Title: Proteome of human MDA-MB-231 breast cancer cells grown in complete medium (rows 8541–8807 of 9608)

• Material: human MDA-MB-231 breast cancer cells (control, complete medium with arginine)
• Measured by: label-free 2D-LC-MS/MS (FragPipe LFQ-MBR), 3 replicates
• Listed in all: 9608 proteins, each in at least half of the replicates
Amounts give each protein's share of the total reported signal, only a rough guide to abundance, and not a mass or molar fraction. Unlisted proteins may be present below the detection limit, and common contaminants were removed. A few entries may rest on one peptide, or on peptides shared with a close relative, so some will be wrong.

rank	gene_or_accession	protein_name	amount (ppm)
8541	SSR3	Translocon-associated protein subunit gamma	0.5
8542	ZNF608	Zinc finger protein 608	0.5
8543	IRAK2	Interleukin-1 receptor-associated kinase-like 2	0.49
8544	ZC3H12A	Endoribonuclease ZC3H12A	0.49
8545	SH3BGRL2	SH3 domain-binding glutamic acid-rich-like protein 2	0.49
8546	USP43	Ubiquitin carboxyl-terminal hydrolase 43	0.49
8547	NUAK2	NUAK family SNF1-like kinase 2	0.49
8548	EZH1	Histone-lysine N-methyltransferase EZH1	0.49
8549	ESCO2	N-acetyltransferase ESCO2	0.49
8550	ENST00000442441.1		0.49
8551	C3	Complement C3	0.49
8552	TMEM219	Insulin-like growth factor-binding protein 3 receptor	0.49
8553	ARMCX1	Armadillo repeat-containing X-linked protein 1	0.49
8554	ENST00000424818.1		0.48
8555	ARID5B	AT-rich interactive domain-containing protein 5B	0.48
8556	HBP1	HMG box-containing protein 1	0.48
8557	NEGR1	Neuronal growth regulator 1	0.48
8558	PROSER3	Proline and serine-rich protein 3	0.48
8559	PKP1	Plakophilin-1	0.48
8560	ENST00000369856.3		0.48
8561	C15orf61	Uncharacterized protein C15orf61	0.48
8562	KIAA1958	Uncharacterized protein KIAA1958	0.48
8563	SCNM1	Sodium channel modifier 1	0.48
8564	METTL25	Probable methyltransferase-like protein 25	0.48
8565	CSNK1G1	Casein kinase I isoform gamma-1	0.48
8566	ACCS	1-aminocyclopropane-1-carboxylate synthase-like protein 1	0.48
8567	OAF	Out at first protein homolog	0.47
8568	KIAA0753	Protein moonraker	0.47
8569	CDC42SE1	CDC42 small effector protein 1	0.47
8570	CABLES1	CDK5 and ABL1 enzyme substrate 1	0.47
8571	GRAMD2B	GRAM domain-containing protein 2B	0.47
8572	E2F1	Transcription factor E2F1	0.47
8573	STARD5	StAR-related lipid transfer protein 5	0.47
8574	RBPMS	RNA-binding protein with multiple splicing	0.47
8575	KIF3C	Kinesin-like protein KIF3C	0.46
8576	HDAC11	Histone deacetylase 11	0.46
8577	ZIC2	Zinc finger protein ZIC 2	0.46
8578	PABIR2	PABIR family member 2	0.46
8579	LDHD	Probable D-lactate dehydrogenase, mitochondrial	0.46
8580	CEP112	Centrosomal protein of 112 kDa	0.46
8581	TMEM186	Transmembrane protein 186	0.46
8582	MDM1	Nuclear protein MDM1	0.46
8583	YY1AP1	YY1-associated protein 1	0.46
8584	ENST00000264895.6		0.46
8585	REV1	DNA repair protein REV1	0.45
8586	TULP4	Tubby-related protein 4	0.45
8587	RBM41	RNA-binding protein 41	0.45
8588	GTF2H5	General transcription factor IIH subunit 5	0.45
8589	ENST00000334010.7		0.45
8590	MTMR4	Phosphatidylinositol-3,5-bisphosphate 3-phosphatase MTMR4	0.45
8591	UBOX5	RING finger protein 37	0.45
8592	CPQ	Carboxypeptidase Q	0.45
8593	ARMC8	Armadillo repeat-containing protein 8	0.45
8594	PRKAB1	5'-AMP-activated protein kinase subunit beta-1	0.45
8595	TUT1	Speckle targeted PIP5K1A-regulated poly(A) polymerase	0.45
8596	ST3GAL2	CMP-N-acetylneuraminate-beta-galactosamide-alpha-2,3-sialyltransferase 2	0.45
8597	ZNF408	Zinc finger protein 408	0.45
8598	PALB2	Partner and localizer of BRCA2	0.45
8599	NDST2	Bifunctional heparan sulfate N-deacetylase/N-sulfotransferase 2	0.45
8600	CREBRF	CREB3 regulatory factor	0.45
8601	CFAP58	Cilia- and flagella-associated protein 58	0.44
8602	PHYKPL	5-phosphohydroxy-L-lysine phospho-lyase	0.44
8603	SLC25A41	Mitochondrial carrier protein SCaMC-3L	0.44
8604	SP6	Transcription factor Sp6	0.44
8605	AEBP2	Zinc finger protein AEBP2	0.44
8606	SLC2A6	Solute carrier family 2, facilitated glucose transporter member 6	0.44
8607	EXD3	Exonuclease mut-7 homolog	0.44
8608	TTC31	Tetratricopeptide repeat protein 31	0.44
8609	ENST00000512996.2		0.44
8610	BBS10	BBSome complex assembly protein BBS10	0.44
8611	SLC39A8	Metal cation symporter ZIP8	0.44
8612	SCARF1	Scavenger receptor class F member 1	0.44
8613	ATXN7L1	Ataxin-7-like protein 1	0.44
8614	ENST00000380310.2		0.44
8615	FBXO31	F-box only protein 31	0.44
8616	RPP25L	Ribonuclease P protein subunit p25-like protein	0.44
8617	GCNT1	Beta-1,3-galactosyl-O-glycosyl-glycoprotein beta-1,6-N-acetylglucosaminyltransferase	0.43
8618	TNFAIP8L1	Tumor necrosis factor alpha-induced protein 8-like protein 1	0.43
8619	SLC25A43	Solute carrier family 25 member 43	0.43
8620	CHST10	Carbohydrate sulfotransferase 10	0.43
8621	TCEANC2	Transcription elongation factor A N-terminal and central domain-containing protein 2	0.43
8622	MEX3C	RNA-binding E3 ubiquitin-protein ligase MEX3C	0.43
8623	HAPSTR1	HUWE1-associated protein modifying stress responses 1	0.43
8624	SPIN3	Spindlin-3	0.43
8625	ZNF652	Zinc finger protein 652	0.43
8626	FRRS1	Ferric-chelate reductase 1	0.43
8627	GLI4	Zinc finger protein GLI4	0.43
8628	SPATA2	Spermatogenesis-associated protein 2	0.43
8629	HDAC10	Polyamine deacetylase HDAC10	0.42
8630	STARD3	StAR-related lipid transfer protein 3	0.42
8631	ENST00000405520.1		0.42
8632	CFH	Complement factor H	0.42
8633	ZBED4	Zinc finger BED domain-containing protein 4	0.42
8634	FAM167A	Protein FAM167A	0.42
8635	LYSMD3	LysM and putative peptidoglycan-binding domain-containing protein 3	0.42
8636	ZNF268	Zinc finger protein 268	0.42
8637	TMEM62	Transmembrane protein 62	0.42
8638	CERCAM	Inactive glycosyltransferase 25 family member 3	0.42
8639	RAP1GAP2	Rap1 GTPase-activating protein 2	0.42
8640	ENST00000535216.1		0.42
8641	EFCAB7	EF-hand calcium-binding domain-containing protein 7	0.42
8642	ZNF414	Zinc finger protein 414	0.42
8643	ENST00000396986.2		0.41
8644	SIGIRR	Single Ig IL-1-related receptor	0.41
8645	ZCCHC14	Zinc finger CCHC domain-containing protein 14	0.41
8646	CASP10	Caspase-10	0.41
8647	PELI2	E3 ubiquitin-protein ligase pellino homolog 2	0.41
8648	ETFBKMT	Electron transfer flavoprotein beta subunit lysine methyltransferase	0.41
8649	SLC41A2	Solute carrier family 41 member 2	0.41
8650	ENST00000369596.2		0.41
8651	SCAND1	SCAN domain-containing protein 1	0.41
8652	PGAP6	Post-GPI attachment to proteins factor 6	0.41
8653	NAGPA	N-acetylglucosamine-1-phosphodiester alpha-N-acetylglucosaminidase	0.41
8654	NOXA1	NADPH oxidase activator 1	0.41
8655	SPRING1	SREBP regulating gene protein	0.41
8656	ARHGEF10L	Rho guanine nucleotide exchange factor 10-like protein	0.41
8657	FANCC	Fanconi anemia group C protein	0.41
8658	SLC35A5	UDP-sugar transporter protein SLC35A5	0.41
8659	DHX58	ATP-dependent RNA helicase DHX58	0.41
8660	TMEM248	Transmembrane protein 248	0.4
8661	ARHGEF6	Rho guanine nucleotide exchange factor 6	0.4
8662	FAM117A	Protein FAM117A	0.4
8663	TUBD1	Tubulin delta chain	0.4
8664	ENST00000341885.5		0.4
8665	ZNF568	Zinc finger protein 568	0.4
8666	PIK3AP1	Phosphoinositide 3-kinase adapter protein 1	0.4
8667	PRKX	cAMP-dependent protein kinase catalytic subunit PRKX	0.4
8668	DUSP10	Dual specificity protein phosphatase 10	0.4
8669	DCLRE1A	DNA cross-link repair 1A protein	0.4
8670	OSBPL7	Oxysterol-binding protein-related protein 7	0.4
8671	ZNF195	Zinc finger protein 195	0.4
8672	F2R	Proteinase-activated receptor 1	0.4
8673	SRRD	SRR1-like protein	0.4
8674	TENT4A	Terminal nucleotidyltransferase 4A	0.4
8675	ATP8B2	Phospholipid-transporting ATPase ID	0.39
8676	TINAGL1	Tubulointerstitial nephritis antigen-like	0.39
8677	ZNF468	Zinc finger protein 468	0.39
8678	DRAM2	DNA damage-regulated autophagy modulator protein 2	0.39
8679	H2BC15	Histone H2B type 1-N	0.39
8680	ENST00000358871.2		0.39
8681	ENST00000251071.5		0.39
8682	ZNF34	Zinc finger protein 34	0.39
8683	GINM1	Glycoprotein integral membrane protein 1	0.39
8684	ENST00000339610.6		0.39
8685	FURIN	Furin	0.39
8686	METTL22	Methyltransferase-like protein 22	0.39
8687	IPP	Actin-binding protein IPP	0.39
8688	INTS15	Integrator complex subunit 15	0.39
8689	GJA1	Gap junction alpha-1 protein	0.39
8690	JAK2	Tyrosine-protein kinase JAK2	0.39
8691	HYLS1	Centriolar and ciliogenesis-associated protein HYLS1	0.39
8692	KLF9	Krueppel-like factor 9	0.39
8693	MORC4	MORC family CW-type zinc finger protein 4	0.39
8694	R3HCC1		0.39
8695	CCND2	G1/S-specific cyclin-D2	0.39
8696	EFNA1	Ephrin-A1	0.38
8697	ILDR2	Immunoglobulin-like domain-containing receptor 2	0.38
8698	ARLN	Sarcoplasmic/endoplasmic reticulum calcium ATPase regulator ARLN	0.38
8699	ZDHHC18	Palmitoyltransferase ZDHHC18	0.38
8700	CD14	Monocyte differentiation antigen CD14	0.38
8701	PRDM4	PR domain zinc finger protein 4	0.38
8702	TAF1D	TATA box-binding protein-associated factor RNA polymerase I subunit D	0.38
8703	CTDSP2	Carboxy-terminal domain RNA polymerase II polypeptide A small phosphatase 2	0.38
8704	TRAF4	TNF receptor-associated factor 4	0.38
8705	MAP2	Microtubule-associated protein 2	0.38
8706	FAT4	Protocadherin Fat 4	0.38
8707	BTBD7	BTB/POZ domain-containing protein 7	0.38
8708	LETM2	LETM1 domain-containing protein LETM2, mitochondrial	0.38
8709	TESK2	Dual specificity testis-specific protein kinase 2	0.38
8710	CPA4	Carboxypeptidase A4	0.38
8711	HECW2	E3 ubiquitin-protein ligase HECW2	0.37
8712	LRRC45	Leucine-rich repeat-containing protein 45	0.37
8713	ENST00000446014.2		0.37
8714	CNKSR1	Connector enhancer of kinase suppressor of ras 1	0.37
8715	ENST00000411696.2		0.37
8716	ZNF354A	Zinc finger protein 354A	0.37
8717	ZFP30	Zinc finger protein 30 homolog	0.37
8718	ARHGAP40	Rho GTPase-activating protein 40	0.37
8719	ENST00000326804.4		0.37
8720	PRXL2C	Peroxiredoxin-like 2C	0.37
8721	UMAD1	UBAP1-MVB12-associated (UMA)-domain containing protein 1	0.37
8722	ENST00000536947.1		0.37
8723	OXLD1	Oxidoreductase-like domain-containing protein 1	0.36
8724	ENST00000508903.2		0.36
8725	SRGN	Serglycin	0.36
8726	KLF10	Krueppel-like factor 10	0.36
8727	ENST00000324324.7		0.36
8728	SLC35D2	Nucleotide sugar transporter SLC35D2	0.36
8729	PPM1D	Protein phosphatase 1D	0.36
8730	RITA1	RBPJ-interacting and tubulin-associated protein 1	0.36
8731	ZNF524	Zinc finger protein 524	0.36
8732	CRLS1	Cardiolipin synthase (CMP-forming)	0.36
8733	ZMYM5	Zinc finger MYM-type protein 5	0.36
8734	HECW1	E3 ubiquitin-protein ligase HECW1	0.36
8735	ENST00000401534.1		0.36
8736	ZDHHC2	Palmitoyltransferase ZDHHC2	0.36
8737	MIEF2	Mitochondrial dynamics protein MID49	0.36
8738	PDE11A	Dual 3',5'-cyclic-AMP and -GMP phosphodiesterase 11A	0.36
8739	SUSD5	Sushi domain-containing protein 5	0.36
8740	CDK18	Cyclin-dependent kinase 18	0.36
8741	ADGRA3	Adhesion G protein-coupled receptor A3	0.36
8742	PTGFRN	Prostaglandin F2 receptor negative regulator	0.35
8743	TROAP	Tastin	0.35
8744	SP140L	Nuclear body protein SP140-like protein	0.35
8745	TAF4B	Transcription initiation factor TFIID subunit 4B	0.35
8746	PLA2G6	85/88 kDa calcium-independent phospholipase A2	0.35
8747	GLI3	Transcriptional activator GLI3	0.35
8748	CBY1	Protein chibby homolog 1	0.35
8749	ATG16L2	Protein Atg16l2	0.35
8750	ENST00000355092.3		0.35
8751	FAM118A	Protein FAM118A	0.35
8752	PRIMPOL	DNA-directed primase/polymerase protein	0.35
8753	CMTM4	CKLF-like MARVEL transmembrane domain-containing protein 4	0.35
8754	ZNF114	Zinc finger protein 114	0.35
8755	KIAA0232	Uncharacterized protein KIAA0232	0.35
8756	ENST00000307534.4		0.35
8757	MMACHC	Cyanocobalamin reductase / alkylcobalamin dealkylase	0.35
8758	CA12	Carbonic anhydrase 12	0.34
8759	SCIN	Scinderin	0.34
8760	DCLRE1C	Protein artemis	0.34
8761	CEBPD	CCAAT/enhancer-binding protein delta	0.34
8762	CRIP2	Cysteine-rich protein 2	0.34
8763	ZNF16	Zinc finger protein 16	0.34
8764	EPM2A	Laforin	0.34
8765	ENST00000335786.5		0.34
8766	RNF213	E3 ubiquitin-protein ligase RNF213	0.34
8767	ZBTB8A	Zinc finger and BTB domain-containing protein 8A	0.34
8768	SNAPC2	snRNA-activating protein complex subunit 2	0.34
8769	SESTD1	SEC14 domain and spectrin repeat-containing protein 1	0.34
8770	RHBDD3	Rhomboid domain-containing protein 3	0.34
8771	ENST00000393586.1		0.34
8772	ANO5	Anoctamin-5	0.34
8773	FUCA1	Tissue alpha-L-fucosidase	0.34
8774	MARVELD2	MARVEL domain-containing protein 2	0.34
8775	SLC19A3	Thiamine transporter 2	0.33
8776	ITGB1BP1	Integrin beta-1-binding protein 1	0.33
8777	ENST00000380846.3		0.33
8778	OTUB2	Ubiquitin thioesterase OTUB2	0.33
8779	ENST00000426327.3		0.33
8780	GALNT12	Polypeptide N-acetylgalactosaminyltransferase 12	0.33
8781	ZKSCAN4	Zinc finger protein with KRAB and SCAN domains 4	0.33
8782	SLC35C2	Solute carrier family 35 member C2	0.33
8783	PHLDA3	Pleckstrin homology-like domain family A member 3	0.33
8784	PAQR3	Progestin and adipoQ receptor family member 3	0.33
8785	CREM	cAMP-responsive element modulator	0.33
8786	PRKAR1B	cAMP-dependent protein kinase type I-beta regulatory subunit	0.32
8787	MDFIC	MyoD family inhibitor domain-containing protein	0.32
8788	ZFP1	Zinc finger protein 1 homolog	0.32
8789	ZNF865	Zinc finger protein 865	0.32
8790	NRIP1	Nuclear receptor-interacting protein 1	0.32
8791	JDP2	Jun dimerization protein 2	0.32
8792	NRCAM	Neuronal cell adhesion molecule	0.32
8793	SIX5	Homeobox protein SIX5	0.32
8794	MX1	Interferon-induced GTP-binding protein Mx1	0.32
8795	WSB2	WD repeat and SOCS box-containing protein 2	0.32
8796	RAD54L	DNA repair and recombination protein RAD54-like	0.32
8797	SYNGR1	Synaptogyrin-1	0.32
8798	ENST00000264659.7		0.32
8799	DCAF15	DDB1- and CUL4-associated factor 15	0.32
8800	RASA4	Ras GTPase-activating protein 4	0.32
8801	H1-5	Histone H1.5	0.32
8802	GFOD1	Glucose-fructose oxidoreductase domain-containing protein 1	0.32
8803	FABP4	Fatty acid-binding protein, adipocyte	0.31
8804	NUDT22	Uridine diphosphate glucose pyrophosphatase NUDT22	0.31
8805	CARD8	Caspase recruitment domain-containing protein 8	0.31
8806	CPLX1	Complexin-1	0.31
8807	CCDC57	Coiled-coil domain-containing protein 57	0.31